# Proteome of the wild Saccharomyces cerevisiae isolate UFMG-CM-Y259 growing exponentially on glucose in aerobic batch bioreactors (1 to 271 of 1628)

UFMG-CM-Y259 is a wild S. cerevisiae strain isolated from tree bark in Brazil. Here it was grown aerobically in pH-controlled batch bioreactors on a defined medium with glucose as the sole carbon source and urea as the nitrogen source. Cells were sampled in exponential growth and analysed as whole-cell lysates by label-free shotgun proteomics. Unlike the laboratory strain CEN.PK113-7D, which grows more slowly on sucrose, this isolate grows faster on sucrose than on glucose.

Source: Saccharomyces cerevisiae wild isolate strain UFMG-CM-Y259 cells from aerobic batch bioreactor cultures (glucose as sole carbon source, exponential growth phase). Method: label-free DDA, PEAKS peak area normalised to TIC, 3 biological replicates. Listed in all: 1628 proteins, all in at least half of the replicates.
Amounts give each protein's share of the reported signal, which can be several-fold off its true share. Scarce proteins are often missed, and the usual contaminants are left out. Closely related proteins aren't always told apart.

| Gene | Description | Share (%) |
| --- | --- | --- |
| TEF1 | Elongation factor 1-alpha | 5.9 |
| PDC1 | Pyruvate decarboxylase isozyme 1 | 4.6 |
| CDC19 | Pyruvate kinase 1 | 3.9 |
| ENO2 | Enolase 2 | 3.3 |
| PGK1 | Phosphoglycerate kinase | 2.9 |
| MET6 | 5-methyltetrahydropteroyltriglutamate--homocysteine methyltransferase | 2.8 |
| FBA1 | Fructose-bisphosphate aldolase | 1.9 |
| EFT1 | Elongation factor 2 | 1.9 |
| TDH3 | Glyceraldehyde-3-phosphate dehydrogenase 3 | 1.7 |
| GPM1 | Phosphoglycerate mutase 1 | 1.7 |
| SHM2 | Serine hydroxymethyltransferase, cytosolic | 1.6 |
| AHP1 | Peroxiredoxin AHP1 | 1.6 |
| ADH1 | Alcohol dehydrogenase 1 | 1.3 |
| YEF3 | Elongation factor 3A | 1.2 |
| RPL2B | Large ribosomal subunit protein uL2B | 1.1 |
| MET17 | Homocysteine/cysteine synthase | 1 |
| RPS0B | Small ribosomal subunit protein uS2B | 1 |
| RPL3 | Large ribosomal subunit protein uL3 | 0.98 |
| RPS4B | Small ribosomal subunit protein eS4B | 0.91 |
| RPS18B | Small ribosomal subunit protein uS13B | 0.84 |
| ILV5 | Ketol-acid reductoisomerase, mitochondrial | 0.8 |
| RPL10 | Large ribosomal subunit protein uL16 | 0.78 |
| TSA1 | Peroxiredoxin TSA1 | 0.71 |
| ASC1 | Small ribosomal subunit protein RACK1 | 0.69 |
| RPS9B | Small ribosomal subunit protein uS4B | 0.68 |
| RPL1A | Large ribosomal subunit protein uL1A | 0.67 |
| RPS5 | Small ribosomal subunit protein uS7 | 0.63 |
| TKL1 | Transketolase 1 | 0.63 |
| RPS3 | Small ribosomal subunit protein uS3 | 0.63 |
| RPS2 | Small ribosomal subunit protein uS5 | 0.62 |
| RPS16B | Small ribosomal subunit protein uS9B | 0.6 |
| RPS24B | Small ribosomal subunit protein eS24B | 0.6 |
| SAH1 | Adenosylhomocysteinase | 0.59 |
| ACT1 | Actin | 0.59 |
| RPS8B | Small ribosomal subunit protein eS8B | 0.58 |
| RPL27A | Large ribosomal subunit protein eL27A | 0.54 |
| URA2 | Multifunctional protein URA2 | 0.53 |
| RPS17B | Small ribosomal subunit protein eS17B | 0.51 |
| RPS11B | Small ribosomal subunit protein uS17B | 0.51 |
| FAS1 | Fatty acid synthase subunit beta | 0.51 |
| RPS13 | Small ribosomal subunit protein uS15 | 0.51 |
| SOD1 | Superoxide dismutase [Cu-Zn] | 0.5 |
| RPL28 | Large ribosomal subunit protein uL15 | 0.5 |
| GND1 | 6-phosphogluconate dehydrogenase, decarboxylating 1 | 0.48 |
| RPL19B | Large ribosomal subunit protein eL19 | 0.47 |
| RPS6B | Small ribosomal subunit protein eS6B | 0.47 |
| RPP0 | Large ribosomal subunit protein uL10 | 0.45 |
| RPL20B | Large ribosomal subunit protein eL20B | 0.44 |
| HYP2 | Eukaryotic translation initiation factor 5A-1 | 0.44 |
| DLD3 | D-2-hydroxyglutarate--pyruvate transhydrogenase DLD3 | 0.43 |
| RPL23B | Large ribosomal subunit protein uL14B | 0.42 |
| IPP1 | Inorganic pyrophosphatase | 0.42 |
| PGI1 | Glucose-6-phosphate isomerase | 0.41 |
| RPL12B | Large ribosomal subunit protein uL11B | 0.4 |
| FAS2 | Fatty acid synthase subunit alpha | 0.4 |
| EFB1 | Elongation factor 1-beta | 0.36 |
| RPS14A | Small ribosomal subunit protein uS11A | 0.35 |
| RPS15 | Small ribosomal subunit protein uS19 | 0.35 |
| GDH1 | NADP-specific glutamate dehydrogenase 1 | 0.35 |
| RPL35B | Large ribosomal subunit protein uL29B | 0.35 |
| RPS22A | Small ribosomal subunit protein uS8A | 0.33 |
| CPR1 | Peptidyl-prolyl cis-trans isomerase | 0.33 |
| RPS12 | Small ribosomal subunit protein eS12 | 0.33 |
| ACC1 | Acetyl-CoA carboxylase | 0.32 |
| ADE17 | Bifunctional purine biosynthesis protein ADE17 | 0.32 |
| TDH2 | Glyceraldehyde-3-phosphate dehydrogenase 2 | 0.32 |
| ADE6 | Phosphoribosylformylglycinamidine synthase | 0.31 |
| RPL18A | Large ribosomal subunit protein eL18A | 0.31 |
| PAB1 | Polyadenylate-binding protein, cytoplasmic and nuclear | 0.3 |
| TIF1 | ATP-dependent RNA helicase eIF4A | 0.3 |
| RPL32 | Large ribosomal subunit protein eL32 | 0.29 |
| SSE1 | Heat shock protein homolog SSE1 | 0.29 |
| ADK1 | Adenylate kinase | 0.29 |
| RPL5 | Large ribosomal subunit protein uL18 | 0.28 |
| RPL38 | Large ribosomal subunit protein eL38 | 0.28 |
| ACO1 | Aconitate hydratase, mitochondrial | 0.27 |
| TEF4 | Elongation factor 1-gamma 2 | 0.27 |
| RPS31 | Ubiquitin-ribosomal protein eS31 fusion protein | 0.27 |
| RPL39 | Large ribosomal subunit protein eL39 | 0.26 |
| RPS19A | Small ribosomal subunit protein eS19A | 0.26 |
| RPL11B | Large ribosomal subunit protein uL5B | 0.26 |
| RPS10A | Small ribosomal subunit protein eS10A | 0.26 |
| RPS26B | Small ribosomal subunit protein eS26B | 0.26 |
| VMA1 | V-type proton ATPase catalytic subunit A | 0.26 |
| MET5 | Sulfite reductase [NADPH] subunit beta | 0.25 |
| SSA2 | Heat shock protein SSA2 | 0.24 |
| RPS20 | Small ribosomal subunit protein uS10 | 0.24 |
| KRS1 | Lysine--tRNA ligase, cytoplasmic | 0.23 |
| RPS27A | Small ribosomal subunit protein eS27A | 0.23 |
| SSC1 | Import motor subunit, mitochondrial | 0.23 |
| MET3 | Sulfate adenylyltransferase | 0.23 |
| PET9 | ADP,ATP carrier protein 2 | 0.22 |
| ALD6 | Magnesium-activated aldehyde dehydrogenase, cytosolic | 0.22 |
| SAM2 | S-adenosylmethionine synthase 2 | 0.22 |
| RPS25A | Small ribosomal subunit protein eS25A | 0.22 |
| RPL15A | Large ribosomal subunit protein eL15A | 0.22 |
| ARG1 | Argininosuccinate synthase | 0.21 |
| ILV3 | Dihydroxy-acid dehydratase, mitochondrial | 0.21 |
| ADH2 | Alcohol dehydrogenase 2 | 0.21 |
| HHF1 | Histone H4 | 0.21 |
| ATP2 | ATP synthase subunit beta, mitochondrial | 0.21 |
| RPL43A | Large ribosomal subunit protein eL43A | 0.21 |
| GLT1 | Glutamate synthase [NADH] | 0.2 |
| POR1 | Non-selective voltage-gated ion channel 1 | 0.2 |
| RPL31A | Large ribosomal subunit protein eL31A | 0.2 |
| ATP1 | ATP synthase subunit alpha, mitochondrial | 0.19 |
| LYS9 | Saccharopine dehydrogenase [NADP(+), L-glutamate-forming] | 0.19 |
| RPS23A | Small ribosomal subunit protein uS12A | 0.19 |
| GUS1 | Glutamate--tRNA ligase, cytoplasmic | 0.19 |
| HXK2 | Hexokinase-2 | 0.19 |
| RPS7A | Small ribosomal subunit protein eS7A | 0.18 |
| HSP60 | Heat shock protein 60, mitochondrial | 0.18 |
| TMA19 | Translationally-controlled tumor protein homolog | 0.18 |
| PMA1 | Plasma membrane ATPase 1 | 0.18 |
| HTB1 | Histone H2B.1 | 0.18 |
| RPL26B | Large ribosomal subunit protein uL24B | 0.18 |
| TAL1 | Transaldolase | 0.17 |
| LEU1 | 3-isopropylmalate dehydratase | 0.17 |
| VMA2 | V-type proton ATPase subunit B | 0.17 |
| HOM6 | Homoserine dehydrogenase | 0.17 |
| HOM2 | Aspartate-semialdehyde dehydrogenase | 0.16 |
| RPL30 | Large ribosomal subunit protein eL30 | 0.16 |
| RPL37A | Large ribosomal subunit protein eL37A | 0.16 |
| PFK1 | ATP-dependent 6-phosphofructokinase subunit alpha | 0.16 |
| SPE3 | Spermidine synthase SPE3 | 0.16 |
| MIR1 | Mitochondrial phosphate carrier protein | 0.16 |
| ADE57 | Bifunctional purine biosynthetic protein ADE5,7 | 0.15 |
| RPL25 | Large ribosomal subunit protein uL23 | 0.15 |
| GUA1 | GMP synthase [glutamine-hydrolyzing] | 0.15 |
| OLA1 | Obg-like ATPase 1 | 0.15 |
| ACS2 | Acetyl-coenzyme A synthetase 2 | 0.15 |
| GSP1 | GTP-binding nuclear protein GSP1/CNR1 | 0.14 |
| ADO1 | Adenosine kinase | 0.14 |
| EGD2 | Nascent polypeptide-associated complex subunit alpha | 0.14 |
| CYS3 | Cystathionine gamma-lyase | 0.14 |
| ILS1 | Isoleucine--tRNA ligase, cytoplasmic | 0.14 |
| GPP1 | Glycerol-1-phosphate phosphohydrolase 1 | 0.14 |
| CYS4 | Cystathionine beta-synthase | 0.13 |
| GLN1 | Glutamine synthetase | 0.13 |
| RPL17A | Large ribosomal subunit protein uL22A | 0.13 |
| QCR2 | Cytochrome b-c1 complex subunit 2, mitochondrial | 0.13 |
| LYS1 | Saccharopine dehydrogenase [NAD(+), L-lysine-forming] | 0.13 |
| IDP1 | Isocitrate dehydrogenase [NADP], mitochondrial | 0.12 |
| ILV2 | Acetolactate synthase catalytic subunit, mitochondrial | 0.12 |
| ALA1 | Alanine--tRNA ligase, mitochondrial | 0.12 |
| TPI1 | Triosephosphate isomerase | 0.12 |
| ADE3 | C-1-tetrahydrofolate synthase, cytoplasmic | 0.12 |
| RPL16B | Large ribosomal subunit protein uL13B | 0.12 |
| BAT1 | Branched-chain-amino-acid aminotransferase, mitochondrial | 0.12 |
| PDA1 | Pyruvate dehydrogenase E1 component subunit alpha, mitochondrial | 0.12 |
| ACH1 | Acetyl-CoA hydrolase | 0.12 |
| VAS1 | Valine--tRNA ligase, mitochondrial | 0.11 |
| RPL6A | Large ribosomal subunit protein eL6A | 0.11 |
| ARC1 | tRNA-aminoacylation cofactor ARC1 | 0.11 |
| HTA2 | Histone H2A.2 | 0.11 |
| HSC82 | ATP-dependent molecular chaperone HSC82 | 0.11 |
| GIS2 | Zinc finger protein GIS2 | 0.11 |
| MMF1 | Protein MMF1, mitochondrial | 0.11 |
| SFB2 | SED5-binding protein 2 | 0.11 |
| RPL8B | Large ribosomal subunit protein eL8B | 0.11 |
| STM1 | Suppressor protein STM1 | 0.11 |
| MET10 | Sulfite reductase [NADPH] flavoprotein component | 0.1 |
| RPL6B | Large ribosomal subunit protein eL6B | 0.1 |
| SCP160 | Protein SCP160 | 0.1 |
| DPS1 | Aspartate--tRNA ligase, cytoplasmic | 0.1 |
| DED1 | ATP-dependent RNA helicase DED1 | 0.1 |
| FPR1 | FK506-binding protein 1 | 0.1 |
| CDC60 | Leucine--tRNA ligase, cytoplasmic | 0.1 |
| ERG13 | Hydroxymethylglutaryl-CoA synthase | 0.1 |
| ERG10 | Acetyl-CoA acetyltransferase | 0.1 |
| KAR2 | Endoplasmic reticulum chaperone BiP | 0.1 |
| RPP2B | Large ribosomal subunit protein P2B | 0.1 |
| GRS1 | Glycine--tRNA ligase 1, mitochondrial | 0.1 |
| ARO8 | Aromatic/aminoadipate aminotransferase 1 | 0.099 |
| YHR020W | Putative proline--tRNA ligase YHR020W | 0.099 |
| RPS29A | Small ribosomal subunit protein uS14A | 0.099 |
| HHT1 | Histone H3 | 0.098 |
| SER3 | D-3-phosphoglycerate dehydrogenase 1 | 0.098 |
| SSZ1 | Ribosome-associated complex subunit SSZ1 | 0.097 |
| RPS1A | Small ribosomal subunit protein eS1A | 0.096 |
| LEU2 | 3-isopropylmalate dehydrogenase | 0.096 |
| RPS29B | Small ribosomal subunit protein uS14B | 0.095 |
| RPL14B | Large ribosomal subunit protein eL14B | 0.095 |
| SES1 | Serine--tRNA ligase, cytoplasmic | 0.095 |
| LYS12 | Homoisocitrate dehydrogenase, mitochondrial | 0.095 |
| PFK2 | ATP-dependent 6-phosphofructokinase subunit beta | 0.094 |
| ARO1 | Pentafunctional AROM polypeptide | 0.093 |
| ARG5,6 | Protein ARG5,6, mitochondrial | 0.092 |
| TRP5 | Tryptophan synthase | 0.092 |
| RPP2A | Large ribosomal subunit protein P2A | 0.092 |
| ADE13 | Adenylosuccinate lyase | 0.091 |
| ENO1 | Enolase 1 | 0.09 |
| NOP1 | rRNA 2'-O-methyltransferase fibrillarin | 0.089 |
| CPA2 | Carbamoyl phosphate synthase arginine-specific large chain | 0.089 |
| RPS30A | Small ribosomal subunit protein eS30A | 0.088 |
| TIF3 | Eukaryotic translation initiation factor 4B | 0.088 |
| SSB1 | Ribosome-associated molecular chaperone SSB1 | 0.087 |
| THS1 | Threonine--tRNA ligase, cytoplasmic | 0.086 |
| GCD11 | Eukaryotic translation initiation factor 2 subunit gamma | 0.085 |
| OYE2 | NADPH dehydrogenase 2 | 0.085 |
| ACO2 | Homocitrate dehydratase, mitochondrial | 0.084 |
| CIT1 | Citrate synthase, mitochondrial | 0.083 |
| RPL4A | Large ribosomal subunit protein uL4A | 0.083 |
| RPL17B | Large ribosomal subunit protein uL22B | 0.081 |
| RPG1 | Eukaryotic translation initiation factor 3 subunit A | 0.08 |
| MCR1 | NADH-cytochrome b5 reductase 2 | 0.08 |
| HIS4 | Histidine biosynthesis trifunctional protein | 0.079 |
| RPS1B | Small ribosomal subunit protein eS1B | 0.078 |
| CDC48 | Cell division control protein 48 | 0.075 |
| PSA1 | Mannose-1-phosphate guanyltransferase | 0.074 |
| PIL1 | Sphingolipid long chain base-responsive protein PIL1 | 0.074 |
| ALD4 | Potassium-activated aldehyde dehydrogenase, mitochondrial | 0.072 |
| RPL34A | Large ribosomal subunit protein eL34A | 0.072 |
| AAT2 | Aspartate aminotransferase, cytoplasmic | 0.072 |
| RPP1B | Large ribosomal subunit protein P1B | 0.072 |
| SER33 | D-3-phosphoglycerate dehydrogenase 2 | 0.071 |
| NOP56 | Nucleolar protein 56 | 0.071 |
| NSR1 | Nuclear localization sequence-binding protein | 0.07 |
| GCV3 | Glycine cleavage system H protein, mitochondrial | 0.07 |
| FRS1 | Phenylalanine--tRNA ligase beta subunit | 0.07 |
| DED81 | Asparagine--tRNA ligase, cytoplasmic | 0.069 |
| SNU13 | 13 kDa ribonucleoprotein-associated protein | 0.068 |
| LYS20 | Homocitrate synthase, cytosolic isozyme | 0.068 |
| SEC53 | Phosphomannomutase | 0.067 |
| RPL37B | Large ribosomal subunit protein eL37B | 0.065 |
| ASN1 | Asparagine synthetase [glutamine-hydrolyzing] 1 | 0.065 |
| ICL1 | Isocitrate lyase | 0.064 |
| SUB2 | ATP-dependent RNA helicase SUB2 | 0.064 |
| ADE2 | Phosphoribosylaminoimidazole carboxylase | 0.063 |
| SOL3 | 6-phosphogluconolactonase 3 | 0.062 |
| ARO4 | Phospho-2-dehydro-3-deoxyheptonate aldolase, tyrosine-inhibited | 0.061 |
| ARG4 | Argininosuccinate lyase | 0.06 |
| CAM1 | Elongation factor 1-gamma 1 | 0.059 |
| ADE12 | Adenylosuccinate synthetase | 0.058 |
| KAP123 | Importin subunit beta-4 | 0.057 |
| STI1 | Heat shock protein STI1 | 0.057 |
| DBP2 | ATP-dependent RNA helicase DBP2 | 0.057 |
| COX4 | Cytochrome c oxidase subunit 4, mitochondrial | 0.056 |
| SGT2 | Small glutamine-rich tetratricopeptide repeat-containing protein 2 | 0.056 |
| ADE4 | Amidophosphoribosyltransferase | 0.056 |
| PDI1 | Protein disulfide-isomerase | 0.055 |
| MAE1 | NAD-dependent malic enzyme, mitochondrial | 0.055 |
| RPL21A | Large ribosomal subunit protein eL21A | 0.055 |
| THR4 | Threonine synthase | 0.055 |
| ERG6 | Sterol 24-C-methyltransferase ERG6 | 0.054 |
| RPL21B | Large ribosomal subunit protein eL21B | 0.053 |
| LIA1 | Deoxyhypusine hydroxylase | 0.053 |
| ASN2 | Asparagine synthetase [glutamine-hydrolyzing] 2 | 0.053 |
| TUF1 | Elongation factor Tu, mitochondrial | 0.052 |
| MLS1 | Malate synthase 1 | 0.052 |
| LYS2 | L-2-aminoadipate reductase | 0.052 |
| RPL33A | Large ribosomal subunit protein eL33A | 0.051 |
| COR1 | Cytochrome b-c1 complex subunit 1, mitochondrial | 0.051 |
| GCV2 | Glycine dehydrogenase (decarboxylating), mitochondrial | 0.051 |
| DAL7 | Malate synthase 2 | 0.051 |
| ARB1 | ABC transporter ATP-binding protein ARB1 | 0.051 |
| HXK1 | Hexokinase-1 | 0.051 |
| APA1 | Protein APA1 | 0.051 |
| HXT3 | Low-affinity glucose transporter HXT3 | 0.05 |
| SAM1 | S-adenosylmethionine synthase 1 | 0.05 |
| EXG1 | Glucan 1,3-beta-glucosidase I/II | 0.049 |
| DLD1 | D-lactate dehydrogenase [cytochrome] 1, mitochondrial | 0.048 |
| FRS2 | Phenylalanine--tRNA ligase alpha subunit | 0.048 |
| BFR1 | Nuclear segregation protein BFR1 | 0.047 |
| LYS21 | Homocitrate synthase, mitochondrial | 0.047 |
| SER1 | Phosphoserine aminotransferase | 0.046 |
| YMR226C | NADP-dependent 3-hydroxy acid dehydrogenase | 0.046 |
| FUN12 | Eukaryotic translation initiation factor 5B | 0.046 |
| PHO88 | SRP-independent targeting protein 3 | 0.046 |
| EGD1 | Nascent polypeptide-associated complex subunit beta-1 | 0.046 |
| TIM9 | Mitochondrial import inner membrane translocase subunit TIM9 | 0.045 |

Glycolytic and fermentative enzymes (CDC19, ENO2, PGK1, PDC1, ADH1) and many cytosolic ribosomal proteins dominate the top of the list, as expected for rapidly growing yeast. Peroxiredoxins AHP1 and TSA1 are also prominent. Identifications rely on the S288C reference proteome, so proteins with divergent sequences in this wild isolate may be under-represented.